Title: Proteins in brewer's spent grain after 40 h solid-state fermentation with Rhizopus oryzae (1 to 117 of 235)

Brewer's spent grain, the malted barley residue left after wort is drained in beer making, was grown over for 40 hours by the edible mould Rhizopus oryzae in solid-state fermentation. The whole fermented material was lysed and its proteins were identified against both fungal and barley sequences. The aim is to turn this side stream into a protein-rich food ingredient.

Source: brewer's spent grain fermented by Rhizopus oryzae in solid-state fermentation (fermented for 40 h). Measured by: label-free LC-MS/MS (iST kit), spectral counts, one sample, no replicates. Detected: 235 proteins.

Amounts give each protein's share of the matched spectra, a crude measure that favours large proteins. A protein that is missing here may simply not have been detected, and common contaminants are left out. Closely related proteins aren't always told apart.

rank	gene	name	matched_species	amount (%)
1	G6F51_003906	Ricin B lectin domain-containing protein	Rhizopus arrhizus	2
2	G6F51_002824	Hsp71-like protein	Rhizopus arrhizus	1.5
3	G6F51_003277	ATP synthase subunit beta	Rhizopus arrhizus	1.2
4	G6F51_003709	phosphopyruvate hydratase	Rhizopus arrhizus	1
5	G6F51_000841	ATP-grasp domain-containing protein	Rhizopus arrhizus	0.98
6	G6F64_006268	Pyruvate carboxylase	Rhizopus arrhizus	0.86
7	G6F64_000651	Histidine kinase/HSP90-like ATPase domain-containing protein	Rhizopus arrhizus	0.86
8	G6F64_008808	Uncharacterized protein	Rhizopus arrhizus	0.86
9	G6F51_000705	Ricin B lectin domain-containing protein	Rhizopus arrhizus	0.86
10	G6F51_004924	Aldehyde dehydrogenase domain-containing protein	Rhizopus arrhizus	0.75
11	G6F64_003234	ATP synthase subunit alpha	Rhizopus arrhizus	0.75
12	G6F51_010108	Pyruvate decarboxylase	Rhizopus arrhizus	0.75
13	G6F51_005698	non-chaperonin molecular chaperone ATPase	Rhizopus arrhizus	0.75
14	G6F51_010883	UDP-glucose 6-dehydrogenase	Rhizopus arrhizus	0.75
15	LOC123447788	Serpin domain-containing protein	Hordeum vulgare	0.69
16	Bmyl	Beta-amylase	Hordeum vulgare	0.69
17	G6F51_003122	Biotin carboxylase	Rhizopus arrhizus	0.69
18	G6F64_010033	Citrate synthase	Rhizopus arrhizus	0.63
19	MDH	Malate dehydrogenase	Rhizopus arrhizus	0.63
20	TEF	Elongation factor 1-alpha	Rhizopus arrhizus	0.63
21	LOC123446973	Cupin type-1 domain-containing protein	Hordeum vulgare	0.63
22	G6F64_004678	Actin	Rhizopus arrhizus	0.58
23	G6F64_000741	Heat shock protein sks2	Rhizopus arrhizus	0.58
24	G6F51_000362	Hsp71-like protein	Rhizopus arrhizus	0.58
25	G6F51_005454	Uncharacterized protein	Rhizopus arrhizus	0.58
26	G6F64_004881	Phosphoenolpyruvate carboxykinase (ATP)	Rhizopus arrhizus	0.58
27	G6F51_007748	fumarate reductase (NADH)	Rhizopus arrhizus	0.52
28	G6F51_005581	Isocitrate dehydrogenase	Rhizopus arrhizus	0.52
29	G6F51_004965	Glyceraldehyde-3-phosphate dehydrogenase	Rhizopus arrhizus	0.52
30	G6F64_005532	Acetyl-coenzyme A synthetase	Rhizopus arrhizus	0.52
31	G6F64_001769	phosphoglucomutase (alpha-D-glucose-1,6-bisphosphate-dependent)	Rhizopus arrhizus	0.52
32	G6F51_010057	Multifunctional fusion protein	Rhizopus arrhizus	0.52
33	G6F51_008970	Vacuolar proton pump subunit B	Rhizopus arrhizus	0.52
34	G6F51_006343	Aconitate hydratase, mitochondrial	Rhizopus arrhizus	0.52
35	G6F51_010528	Fructose-1,6-bisphosphatase	Rhizopus arrhizus	0.46
36	G6F64_007522	Large ribosomal subunit protein uL4 C-terminal domain-containing protein	Rhizopus arrhizus	0.46
37	G6F51_003119	ATP citrate synthase	Rhizopus arrhizus	0.46
38	G6F64_010500	V-type proton ATPase catalytic subunit A	Rhizopus arrhizus	0.46
39	G6F51_010237	Phosphoglycerate kinase	Rhizopus arrhizus	0.46
40	G6F64_003278	Cell division cycle protein 48	Rhizopus arrhizus	0.4
41	G6F51_004335	40S ribosomal protein S3	Rhizopus arrhizus	0.4
42	G6F51_006443	Protein disulfide-isomerase	Rhizopus arrhizus	0.4
43	G6F64_006512	ketol-acid reductoisomerase (NADP(+))	Rhizopus arrhizus	0.4
44	G6F51_008456	Alpha-1,4 glucan phosphorylase	Rhizopus arrhizus	0.4
45	G6F64_006076	Glycogen debranching enzyme	Rhizopus arrhizus	0.4
46	G6F51_003186	5-methyltetrahydropteroyltriglutamate--homocysteine S-methyltransferase	Rhizopus arrhizus	0.4
47	G6F64_001923	Inorganic pyrophosphatase	Rhizopus arrhizus	0.4
48	G6F51_002125	cysteine-dependent adenosine diphosphate thiazole synthase	Rhizopus arrhizus	0.4
49	G6F64_001785	UTP--glucose-1-phosphate uridylyltransferase	Rhizopus arrhizus	0.4
50	G6F51_007745	Coatomer subunit alpha	Rhizopus arrhizus	0.4
51	G6F51_010688	Hydrophobic surface binding protein	Rhizopus arrhizus	0.4
52	FUMR	Fumarate hydratase, mitochondrial	Rhizopus arrhizus	0.4
53	G6F51_009878	NAD-specific glutamate dehydrogenase	Rhizopus arrhizus	0.4
54	G6F51_012406	Iron-sulfur cluster biogenesis chaperone, mitochondrial	Rhizopus arrhizus	0.35
55	G6F51_002372	GTP cyclohydrolase II	Rhizopus arrhizus	0.35
56	G6F51_002603	thioredoxin-dependent peroxiredoxin	Rhizopus arrhizus	0.35
57	G6F51_002037	Aspartate aminotransferase	Rhizopus arrhizus	0.35
58	G6F51_000314	Thioredoxin	Rhizopus arrhizus	0.35
59	G6F51_001133	Piwi-domain-containing protein	Rhizopus arrhizus	0.35
60	G6F51_001913	14-3-3 domain-containing protein	Rhizopus arrhizus	0.35
61	G6F64_003034	Plasma membrane ATPase	Rhizopus arrhizus	0.35
62	G6F64_005575	Carrier domain-containing protein	Rhizopus arrhizus	0.35
63	G6F51_008759	Aconitate hydratase, mitochondrial	Rhizopus arrhizus	0.35
64	G6F51_003477	transketolase	Rhizopus arrhizus	0.35
65	G6F51_005680	6-phosphogluconate dehydrogenase, decarboxylating	Rhizopus arrhizus	0.35
66	LOC123424957	4-hydroxy-7-methoxy-3-oxo-3,4-dihydro-2H-1,4-benzoxazin-2-yl glucosidebeta-D-glucosidase	Hordeum vulgare	0.35
67	G6F51_002726	Aminopeptidase	Rhizopus arrhizus	0.35
68	G6F64_001192	Elongation factor 3	Rhizopus arrhizus	0.35
69	G6F64_000857	Glyceraldehyde-3-phosphate dehydrogenase	Rhizopus arrhizus	0.35
70	G6F51_002032	Pyruvate kinase	Rhizopus arrhizus	0.35
71	G6F51_003227	Heat shock protein 70	Rhizopus arrhizus	0.35
72	G6F51_002249	Glycolipid transfer protein domain-containing protein	Rhizopus arrhizus	0.35
73	G6F64_002412	Probable enoyl-CoA hydratase, mitochondrial	Rhizopus arrhizus	0.35
74	G6F51_004832	glutamine--fructose-6-phosphate transaminase (isomerizing)	Rhizopus arrhizus	0.29
75	G6F51_006439	SHSP domain-containing protein	Rhizopus arrhizus	0.29
76	G6F51_001769	Fructose-bisphosphate aldolase	Rhizopus arrhizus	0.29
77	G6F51_011640	Glutathione S-transferase	Rhizopus arrhizus	0.29
78	G6F64_000301	Uncharacterized protein	Rhizopus arrhizus	0.29
79	G6F64_002190	mitochondrial processing peptidase	Rhizopus arrhizus	0.29
80	G6F51_003445	ATP-dependent RNA helicase eIF4A	Rhizopus arrhizus	0.29
81	G6F51_007814	Glucose-6-phosphate isomerase	Rhizopus arrhizus	0.29
82	G6F51_006863	40S ribosomal protein S4	Rhizopus arrhizus	0.29
83	G6F64_008463	40S ribosomal protein S8	Rhizopus arrhizus	0.29
84	G6F64_012982	Elongation factor 2	Rhizopus arrhizus	0.29
85	LOC123452650	Cupin type-1 domain-containing protein	Hordeum vulgare	0.29
86	G6F51_007817	NADPH--hemoprotein reductase	Rhizopus arrhizus	0.29
87	G6F64_001348	Small ribosomal subunit protein uS5	Rhizopus arrhizus	0.29
88	G6F51_005874	Nucleoside diphosphate kinase	Rhizopus arrhizus	0.29
89	G6F64_001204	ADP/ATP translocase	Rhizopus arrhizus	0.29
90	G6F51_005653	UDP-N-acetylglucosamine diphosphorylase	Rhizopus arrhizus	0.29
91	G6F51_010292	Rab GDP dissociation inhibitor	Rhizopus arrhizus	0.29
92	G6F51_001369	Transaldolase	Rhizopus arrhizus	0.29
93	G6F51_006845	Cytochrome b-c1 complex subunit 2, mitochondrial	Rhizopus arrhizus	0.29
94	GBSSI	Starch synthase, chloroplastic/amyloplastic	Hordeum vulgare	0.29
95	G6F64_001614	40S ribosomal protein S9	Rhizopus arrhizus	0.29
96	LOC123447910	Protein disulfide-isomerase	Hordeum vulgare	0.29
97	F2E4C2	Predicted protein	Hordeum vulgare	0.29
98	G6F51_005835	Malate dehydrogenase	Rhizopus arrhizus	0.29
99	G6F64_011377	40S ribosomal protein S7	Rhizopus arrhizus	0.23
100	G6F51_006048	Enoyl reductase (ER) domain-containing protein	Rhizopus arrhizus	0.23
101	G6F51_000989	Tropomyosin	Rhizopus arrhizus	0.23
102	G6F51_011383	CID domain-containing protein	Rhizopus arrhizus	0.23
103	G6F51_008538	2-oxoglutarate dehydrogenase, mitochondrial	Rhizopus arrhizus	0.23
104	LOC123412063	Sucrose synthase	Hordeum vulgare	0.23
105	G6F64_003630	Ricin B lectin domain-containing protein	Rhizopus arrhizus	0.23
106	P07683	Glucoamylase 1	Rhizopus arrhizus	0.23
107	G6F51_005332	Peptidyl-prolyl cis-trans isomerase	Rhizopus arrhizus	0.23
108	LOC123411776	Elongation factor 1-gamma 2	Hordeum vulgare	0.23
109	G6F51_006746	60S ribosomal protein L13	Rhizopus arrhizus	0.23
110	G6F51_012999	Uncharacterized protein	Rhizopus arrhizus	0.23
111	G6F51_003189	Alpha-galactosidase	Rhizopus arrhizus	0.23
112	G6F51_009031	Uncharacterized protein	Rhizopus arrhizus	0.23
113	ADK1	Adenylate kinase	Rhizopus arrhizus	0.23
114	G6F51_008077	60S ribosomal protein L6	Rhizopus arrhizus	0.23
115	G6F64_009973	Peroxidase	Rhizopus arrhizus	0.23
116	G6F51_004440	Aminopeptidase	Rhizopus arrhizus	0.23
117	G6F51_008221	Tubulin beta chain	Rhizopus arrhizus	0.23

Fungal proteins dominate, mainly central-carbon enzymes (glycolysis, pyruvate decarboxylase, TCA cycle), ATP synthase subunits and heat shock chaperones, as expected for an actively growing mould. Barley grain proteins such as beta-amylase, a serpin, a cupin-type storage protein and granule-bound starch synthase persist from the spent grain. Values are each protein's share of all spectral counts in the sample, not absolute amounts, so ranks among the lower rows are coarse.